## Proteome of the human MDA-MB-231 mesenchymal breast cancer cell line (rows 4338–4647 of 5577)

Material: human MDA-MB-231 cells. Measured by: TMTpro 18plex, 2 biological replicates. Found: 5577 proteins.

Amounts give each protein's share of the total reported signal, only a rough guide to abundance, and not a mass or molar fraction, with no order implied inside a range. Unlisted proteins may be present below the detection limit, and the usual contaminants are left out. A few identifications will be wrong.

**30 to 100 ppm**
Gene name,Name
ABI1,Abl interactor 1
ADCY3,Adenylate cyclase type 3
AFF4,AF4/FMR2 family member 4
AGO1,Protein argonaute-1
AGPAT1,1-acyl-sn-glycerol-3-phosphate acyltransferase alpha
AHCYL2,Adenosylhomocysteinase 3
AKAP11,A-kinase anchor protein 11
AMDHD2,N-acetylglucosamine-6-phosphate deacetylase
AMFR,E3 ubiquitin-protein ligase AMFR
AP4M1,AP-4 complex subunit mu-1
AP5Z1,AP-5 complex subunit zeta-1
APIP,Methylthioribulose-1-phosphate dehydratase
APLP2,Amyloid beta precursor like protein 2
APOBEC3C,DNA dC->dU-editing enzyme APOBEC-3C
ARF5,ADP-ribosylation factor 5
ARHGAP32,Rho GTPase-activating protein 32
ARHGEF16,Rho guanine nucleotide exchange factor 16
ARID4A,AT-rich interactive domain-containing protein 4A
ARL6IP1,ADP-ribosylation factor-like protein 6-interacting protein 1
ARL6IP4,ADP-ribosylation factor-like protein 6-interacting protein 4
ASPM,Abnormal spindle-like microcephaly-associated protein
ATG101,Autophagy-related protein 101
ATG2B,Autophagy-related protein 2 homolog B
ATG5,Autophagy protein 5
ATG9A,Autophagy-related protein 9A
ATP2B4,Plasma membrane calcium-transporting ATPase 4
ATP5F1D,"ATP synthase F(1) complex subunit delta, mitochondrial"
B2M,Beta-2-microglobulin
BCL2L13,Bcl-2-like protein 13
BCL7B,B-cell CLL/lymphoma 7 protein family member B
BCR,Breakpoint cluster region protein
BIN3,Bridging integrator 3
BLOC1S2,Biogenesis of lysosome-related organelles complex 1 subunit 2
BLTP1,Bridge-like lipid transfer protein family member 1
BLTP3B,Bridge-like lipid transfer protein family member 3B
BMP2K,BMP-2-inducible protein kinase
BRCA1,Breast cancer type 1 susceptibility protein
C11orf54,Ester hydrolase C11orf54
C2orf49,Ashwin
C5orf22,UPF0489 protein C5orf22
CALCOCO2,Calcium-binding and coiled-coil domain-containing protein 2
CASP4,Caspase-4
CAV2,Caveolin-2
CCDC174,Coiled-coil domain-containing protein 174
CCDC88A,Girdin
CCDC93,Coiled-coil domain-containing protein 93
CCNT1,Cyclin-T1
CDCA2,Cell division cycle-associated protein 2
CDK4,Cyclin-dependent kinase 4
CENPV,Centromere protein V
CEP170B,Centrosomal protein of 170 kDa protein B
CEP250,Centrosome-associated protein CEP250
CHAC2,Glutathione-specific gamma-glutamylcyclotransferase 2
CHST14,Carbohydrate sulfotransferase 14
CHTF8,Chromosome transmission fidelity protein 8 homolog
CIAO2A,Cytosolic iron-sulfur assembly component 2A
CIRBP,Cold-inducible RNA-binding protein
CLK1,Dual specificity protein kinase CLK1
CLU,Clusterin
COBL,Protein cordon-bleu
COL6A1,Collagen alpha-1(VI) chain
COMMD6,COMM domain-containing protein 6
COPZ1,Coatomer subunit zeta-1
CORO2A,Coronin-2A
CRLF3,Cytokine receptor-like factor 3
CRTC2,CREB-regulated transcription coactivator 2
CTIF,CBP80/20-dependent translation initiation factor
CYB561A3,Lysosomal membrane ascorbate-dependent ferrireductase CYB561A3
CYBC1,Cytochrome b-245 chaperone 1
CYHR1,Cysteine and histidine-rich protein 1
DDRGK1,DDRGK domain-containing protein 1
DENND6A,Protein DENND6A
DHX57,Putative ATP-dependent RNA helicase DHX57
DMAP1,DNA methyltransferase 1-associated protein 1
DNAJC21,DnaJ homolog subfamily C member 21
DPF2,Zinc finger protein ubi-d4
DR1,Protein Dr1
E2F4,Transcription factor E2F4
EARS2,"Nondiscriminating glutamyl-tRNA synthetase EARS2, mitochondrial"
EDEM3,ER degradation-enhancing alpha-mannosidase-like protein 3
EHMT2,Histone-lysine N-methyltransferase EHMT2
EIF1B,Eukaryotic translation initiation factor 1b
EIF4EBP1,Eukaryotic translation initiation factor 4E-binding protein 1
ELP4,Elongator complex protein 4
EMC8,ER membrane protein complex subunit 8
EPB41,Protein 4.1
EPHB2,Ephrin type-B receptor 2
EPN1,Epsin-1
EPN3,Epsin-3
EPS8L1,Epidermal growth factor receptor kinase substrate 8-like protein 1
ETFDH,"Electron transfer flavoprotein-ubiquinone oxidoreductase, mitochondrial"
ETS1,Protein C-ets-1
FAM83A,Protein FAM83A
FAM98C,Protein FAM98C
FBXO4,F-box only protein 4
FDX1,"Adrenodoxin, mitochondrial"
FEM1B,Protein fem-1 homolog B
FIZ1,Flt3-interacting zinc finger protein 1
FN3KRP,Ketosamine-3-kinase
FOXK1,Forkhead box protein K1
GBP2,Guanylate-binding protein 2
GGA1,ADP-ribosylation factor-binding protein GGA1
GGA3,ADP-ribosylation factor-binding protein GGA3
GMNN,Geminin
GNPAT,Dihydroxyacetone phosphate acyltransferase
GPAA1,GPI-anchor transamidase component GPAA1
GRPEL2,"GrpE protein homolog 2, mitochondrial"
H3Y2,Histone H3.X
HAUS1,HAUS augmin-like complex subunit 1
HAUS3,HAUS augmin-like complex subunit 3
HAX1,HCLS1-associated protein X-1
HIRIP3,HIRA-interacting protein 3
HLA-C,"HLA class I histocompatibility antigen, C alpha chain"
HS2ST1,Heparan sulfate 2-O-sulfotransferase 1
HSD17B7,3-keto-steroid reductase/17-beta-hydroxysteroid dehydrogenase 7
IBA57,"Iron-sulfur cluster assembly factor IBA57, mitochondrial"
IGSF3,Immunoglobulin superfamily member 3
IQSEC2,IQ motif and SEC7 domain-containing protein 2
ITFG1,T-cell immunomodulatory protein
ITPRIPL2,"Inositol 1,4,5-trisphosphate receptor-interacting protein-like 2"
ITSN1,Intersectin-1
JMJD1C,Probable JmjC domain-containing histone demethylation protein 2C
KDELR1,ER lumen protein-retaining receptor 1
KHNYN,Protein KHNYN
KIAA2013,Uncharacterized protein KIAA2013
KIF21A,Kinesin-like protein KIF21A
LAMTOR5,Ragulator complex protein LAMTOR5
LATS1,Serine/threonine-protein kinase LATS1
LDAF1,Lipid droplet assembly factor 1
LDLRAP1,Low density lipoprotein receptor adapter protein 1
LEMD2,LEM domain-containing protein 2
LPGAT1,Acyl-CoA:lysophosphatidylglycerol acyltransferase 1
LRCH3,DISP complex protein LRCH3
LSM3,U6 snRNA-associated Sm-like protein LSm3
LXN,Latexin
LYRM2,LYR motif-containing protein 2
MACC1,Metastasis-associated in colon cancer protein 1
MAP3K2,Mitogen-activated protein kinase kinase kinase 2
MAP3K5,Mitogen-activated protein kinase kinase kinase 5
MAPK3,Mitogen-activated protein kinase 3
MAPRE3,Microtubule-associated protein RP/EB family member 3
MARCKSL1,MARCKS-related protein
MARK3,MAP/microtubule affinity-regulating kinase 3
MARS2,"Methionine--tRNA ligase, mitochondrial"
MBNL1,Muscleblind-like protein 1
MED25,Mediator of RNA polymerase II transcription subunit 25
MED29,Mediator of RNA polymerase II transcription subunit 29
MFF,Mitochondrial fission factor
MIER1,Mesoderm induction early response protein 1
MIGA1,Mitoguardin 1
MKLN1,Muskelin
MLST8,Target of rapamycin complex subunit LST8
MMAA,"Methylmalonic aciduria type A protein, mitochondrial"
MOB4,MOB-like protein phocein
MORF4L2,Mortality factor 4-like protein 2
MPDZ,Multiple PDZ domain protein
MPHOSPH8,M-phase phosphoprotein 8
MRFAP1,MORF4 family-associated protein 1
MRGBP,MRG/MORF4L-binding protein
MRPL16,Large ribosomal subunit protein uL16m
MRPS24,Small ribosomal subunit protein uS3m
MT1X,Metallothionein-1X
MTARC1,Mitochondrial amidoxime-reducing component 1
NAA38,"N-alpha-acetyltransferase 38, NatC auxiliary subunit"
NADSYN1,Glutamine-dependent NAD(+) synthetase
NARS2,Asparaginyl-tRNA synthetase
NCS1,Neuronal calcium sensor 1
NDUFB1,NADH dehydrogenase [ubiquinone] 1 beta subcomplex subunit 1
NDUFC2,NADH dehydrogenase [ubiquinone] 1 subunit C2
NHERF2,Na(+)/H(+) exchange regulatory cofactor NHE-RF2
NHP2,H/ACA ribonucleoprotein complex subunit 2
NOL3,Nucleolar protein 3
NOPCHAP1,NOP protein chaperone 1
NPTN,Neuroplastin
NR2F6,Nuclear receptor subfamily 2 group F member 6
NSD3,Histone-lysine N-methyltransferase NSD3
NUDT16,U8 snoRNA-decapping enzyme
NUDT3,Diphosphoinositol polyphosphate phosphohydrolase 1
NUDT4,Diphosphoinositol polyphosphate phosphohydrolase 2
NUP42,Nucleoporin NUP42
P4HA2,Prolyl 4-hydroxylase subunit alpha-2
P4HTM,Transmembrane prolyl 4-hydroxylase
PAK1,Serine/threonine-protein kinase PAK 1
PARP9,Protein mono-ADP-ribosyltransferase PARP9
PBX1,Pre-B-cell leukemia transcription factor 1
PDE8A,"High affinity cAMP-specific and IBMX-insensitive 3',5'-cyclic phosphodiesterase 8A"
PDK2,"[Pyruvate dehydrogenase (acetyl-transferring)] kinase isozyme 2, mitochondrial"
PDSS2,All trans-polyprenyl-diphosphate synthase PDSS2
PDZD11,PDZ domain-containing protein 11
PEDS1,Plasmanylethanolamine desaturase 1
PGR,Progesterone receptor
PIGO,"GPI ethanolamine phosphate transferase 3, catalytic subunit"
PIK3R2,Phosphatidylinositol 3-kinase regulatory subunit beta
PIN4,Peptidyl-prolyl cis-trans isomerase NIMA-interacting 4
PLCD3,"1-phosphatidylinositol 4,5-bisphosphate phosphodiesterase delta-3"
PLEKHM2,Pleckstrin homology domain-containing family M member 2
PMM1,Phosphomannomutase 1
POLG2,DNA polymerase subunit gamma-2
POMK,Protein O-mannose kinase
PPIP5K1,Inositol hexakisphosphate and diphosphoinositol-pentakisphosphate kinase 1
PPOX,Protoporphyrinogen oxidase
PPP1R21,Protein phosphatase 1 regulatory subunit 21
PRKACA,cAMP-dependent protein kinase catalytic subunit alpha
PRKACB,cAMP-dependent protein kinase catalytic subunit beta
PRKRA,Interferon-inducible double-stranded RNA-dependent protein kinase activator A
PRMT9,Protein arginine N-methyltransferase 9
PROCR,Endothelial protein C receptor
PRODH,"Proline dehydrogenase 1, mitochondrial"
PRUNE1,Exopolyphosphatase PRUNE1
PTPRA,Receptor-type tyrosine-protein phosphatase alpha
PTRHD1,Putative peptidyl-tRNA hydrolase PTRHD1
QSOX1,Sulfhydryl oxidase 1
RAB20,Ras-related protein Rab-20
RAB22A,Ras-related protein Rab-22A
RAB23,Ras-related protein Rab-23
RAB29,Ras-related protein Rab-7L1
RAB4B,Ras-related protein Rab-4B
RAD51B,DNA repair protein RAD51 homolog 2
RAP1A,Ras-related protein Rap-1A
RAP2C,Ras-related protein Rap-2c
RBCK1,RanBP-type and C3HC4-type zinc finger-containing protein 1
RBM8A,RNA-binding protein 8A
RBPMS,RNA-binding protein with multiple splicing
RDH13,Retinol dehydrogenase 13
RDH14,Retinol dehydrogenase 14
RIOX1,Ribosomal oxygenase 1
RLIM,E3 ubiquitin-protein ligase RLIM
RNF25,E3 ubiquitin-protein ligase RNF25
RNPS1,RNA-binding protein with serine-rich domain 1
RPL29,Large ribosomal subunit protein eL29
RPS27,Small ribosomal subunit protein eS27
RPS6KA4,Ribosomal protein S6 kinase alpha-4
RRAS2,Ras-related protein R-Ras2
RTN4IP1,"NAD(P)H oxidoreductase RTN4IP1, mitochondrial"
RUSF1,RUS family member 1
S100A10,Protein S100-A10
SBF2,Myotubularin-related protein 13
SCAF4,SR-related and CTD-associated factor 4
SCAMP3,Secretory carrier-associated membrane protein 3
SCRN2,Secernin-2
SDR16C5,Epidermal retinol dehydrogenase 2
SELENOH,Selenoprotein H
SEPTIN5,Septin-5
SHC1,SHC-transforming protein 1
SHPRH,E3 ubiquitin-protein ligase SHPRH
SIRT1,NAD-dependent protein deacetylase sirtuin-1
SLC25A16,Solute carrier family 25 member 16
SLC25A17,Peroxisomal membrane protein PMP34
SLC35A3,UDP-N-acetylglucosamine transporter
SLC39A1,Zinc transporter ZIP1
SLC49A4,Solute carrier family 49 member 4
SLC7A11,Cystine/glutamate transporter
SLU7,Pre-mRNA-splicing factor SLU7
SMG6,Telomerase-binding protein EST1A
SMYD2,N-lysine methyltransferase SMYD2
SNAP47,Synaptosomal-associated protein 47
SNCA,Alpha-synuclein
SOD1,Superoxide dismutase [Cu-Zn]
SORBS2,Sorbin and SH3 domain-containing protein 2
SP3,Transcription factor Sp3
SPAG1,Sperm-associated antigen 1
SPECC1,Cytospin-B
SPRTN,DNA-dependent metalloprotease SPRTN
SQLE,Squalene monooxygenase
SRCIN1,SRC kinase signaling inhibitor 1
SSH2,Protein phosphatase Slingshot homolog 2
SSR3,Translocon-associated protein subunit gamma
STAP2,Signal-transducing adaptor protein 2
STIL,SCL-interrupting locus protein
TAP2,Antigen peptide transporter 2
TBCC,Tubulin-specific chaperone C
TBCEL,Tubulin-specific chaperone cofactor E-like protein
TDRD7,Tudor domain-containing protein 7
TFCP2,Alpha-globin transcription factor CP2
TGS1,Trimethylguanosine synthase
THEM4,Acyl-coenzyme A thioesterase THEM4
THOC6,THO complex subunit 6
TIGAR,"Fructose-2,6-bisphosphatase TIGAR"
TIMM23,Mitochondrial import inner membrane translocase subunit Tim23
TIMM29,Mitochondrial import inner membrane translocase subunit Tim29
TJP3,Tight junction protein ZO-3
TMED1,Transmembrane emp24 domain-containing protein 1
TMEM41A,Transmembrane protein 41A
TMEM70,"Transmembrane protein 70, mitochondrial"
TNK1,Non-receptor tyrosine-protein kinase TNK1
TNRC6A,Trinucleotide repeat-containing gene 6A protein
TRAPPC12,Trafficking protein particle complex subunit 12
TRAPPC6A,Trafficking protein particle complex subunit 6A
TRPM4,Transient receptor potential cation channel subfamily M member 4
TSEN54,tRNA-splicing endonuclease subunit Sen54
TSPAN14,Tetraspanin-14
TSPAN15,Tetraspanin-15
TTC13,Tetratricopeptide repeat protein 13
TUBGCP5,Gamma-tubulin complex component 5
TUT7,Terminal uridylyltransferase 7
TXNRD3,Thioredoxin reductase 3
UBE2E1,Ubiquitin-conjugating enzyme E2 E1
UBE2J1,Ubiquitin-conjugating enzyme E2 J1
VARS2,"Valine--tRNA ligase, mitochondrial"
VPS26C,Vacuolar protein sorting-associated protein 26C
VPS54,Vacuolar protein sorting-associated protein 54
WWP1,NEDD4-like E3 ubiquitin-protein ligase WWP1
XPC,DNA repair protein complementing XP-C cells
YJU2B,Probable splicing factor YJU2B
ZBED6,Zinc finger BED domain-containing protein 6
ZMYND11,Zinc finger MYND domain-containing protein 11
ZNF451,E3 SUMO-protein ligase ZNF451
ZNF609,Zinc finger protein 609
ZNHIT3,Zinc finger HIT domain-containing protein 3
ZNRD2,Protein ZNRD2